Chlorocebus sabaeus CDK4 Cyclin dependent kinase 4

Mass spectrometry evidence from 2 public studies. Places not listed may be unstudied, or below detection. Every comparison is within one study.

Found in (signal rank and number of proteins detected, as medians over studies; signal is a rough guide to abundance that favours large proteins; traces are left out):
  Vero E6 cells — #2200 of 6100 (1 study)
  COS-7 cells — #3100 of 7900 (1 study)
  Vero E6 cells (Chlorocebus sabaeus with Severe acute respiratory syndrome coronavirus 2) — #3600 of 6100 (1 study)

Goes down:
  SARS-CoV-2 infection (24 h) vs mock — Vero E6 African green monkey kidney cells — 1.7-fold (n=3)